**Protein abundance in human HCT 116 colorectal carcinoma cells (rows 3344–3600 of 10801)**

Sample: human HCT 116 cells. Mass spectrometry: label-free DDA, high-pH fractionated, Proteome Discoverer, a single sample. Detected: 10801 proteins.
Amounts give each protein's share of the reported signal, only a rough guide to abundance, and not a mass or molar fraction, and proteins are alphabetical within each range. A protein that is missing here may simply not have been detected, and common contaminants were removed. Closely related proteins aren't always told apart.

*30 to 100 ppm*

  AAMDC
  ABCB10
  ACOT13
  ACSL1
  ACTR5
  ADAM15
  ADO
  AGO1
  AKT1
  ALG2
  ANKRD11
  ANKZF1
  AP2S1
  APBB1
  APC
  ARFGEF2
  ARFGEF3
  ARID1B
  ARIH2
  ARMC1
  ARMT1
  ARPP19
  ASCC2
  ASF1B
  ATE1
  AURKA
  BEND3
  BET1
  BLTP3B
  BPNT2
  BRAP
  BRCA1
  C9orf78
  CALCOCO2
  CAMSAP2
  CARMIL2
  CCDC59
  CCNB2
  CCNK
  CCZ1B
  CD81
  CDC6
  CEP55
  CEP85
  CHD2
  CLMN
  CLP1
  CNOT7
  COASY
  COG8
  COQ6
  CROT
  CTSC
  CTTNBP2NL
  CTU1
  CUSTOS
  CUTC
  DAXX
  DBR1
  DCAF8
  DCPS
  DDHD1
  DERA
  DHX40
  DNAJB6
  DPH2
  DPY19L1
  DPYSL5
  DUSP11
  DUSP12
  E2F4
  EGLN1
  EIF4E2
  EIF4ENIF1
  EMC7
  ENOSF1
  ESRP2
  FAM169A
  FAM83D
  FANCD2
  FNTA
  GCDH
  GLMN
  GLRX5
  GOLM2
  GOLPH3
  GPC1
  GSK3A
  GTPBP10
  GUF1
  GUK1
  GULP1
  HAGH
  HEATR5B
  HEATR6
  HELZ
  HMGA2
  HOOK2
  HPS6
  HYPK
  IDI1
  ITGA5
  ITSN2
  JAK1
  KIF13B
  LCLAT1
  LDLR
  LEMD2
  LENG8
  LMO7
  LRRC42
  LRRFIP2
  LYRM7
  LZTFL1
  MAGED2
  MAGI1
  MAIP1
  MAN2A1
  MAPT
  MED13L
  MED25
  MELTF
  MINDY2
  MLF2
  MLLT1
  MORF4L2
  MRPL21
  MRPL23
  MRPL32
  MRPL49
  MRPS17
  MTCL1
  MTERF3
  MTHFS
  MTMR6
  MVB12A
  MYO19
  NAA30
  NAV1
  NCK1
  NDUFA3
  NDUFA5
  NDUFAF1
  NDUFAF4
  NDUFB8
  NDUFS5
  NFATC2IP
  NHSL1
  NIT1
  NOL3
  NUB1
  NUDT2
  NUF2
  NUMB
  OCIAD2
  OPLAH
  OSBPL11
  OSGEP
  OTUD7B
  PATJ
  PATL1
  PAXBP1
  PCCB
  PCYT1A
  PEX19
  PFDN1
  PHKA1
  PKP4
  PLD3
  PMVK
  PODXL
  POLR3E
  POM121C
  POP7
  PPIG
  PPP1R21
  PPP6R2
  PRCC
  PSMG3
  PTGR1
  PTPN2
  QRSL1
  QTRT2
  RAB13
  RALBP1
  RAP2B
  RAPH1
  RASA1
  RAVER2
  RECQL4
  RECQL5
  RELCH
  RHOT1
  RIC8A
  RLIG1
  RNASEH2B
  RPL26
  RTN3
  SCAF1
  SCAF4
  SCO1
  SEC11A
  SECISBP2
  SELENOO
  SEPTIN8
  SETD1A
  SFXN3
  SH3BP4
  SHOC2
  SIRT5
  SLC25A13
  SMARCA1
  SMG7
  SMURF2
  SNTB2
  SOAT1
  SRPK2
  STAG1
  STAT2
  STK26
  STX18
  STX5
  STX7
  SUMO2
  SUPT4H1
  SURF4
  TAGLN
  TAOK1
  TAOK2
  TARBP2
  TBC1D2
  TBC1D22A
  TDRD3
  TGFB1
  TIMMDC1
  TLN2
  TMED4
  TMEM87A
  TMX2
  TNPO2
  TNRC6A
  TP53RK
  TPMT
  TRIM41
  UBA52
  UBXN4
  UPF3B
  USP34
  VPS50
  VPS52
  VPS53
  VSNL1
  ZBTB11
  ZBTB21
  ZC3HC1
  ZNF318
  ZNHIT6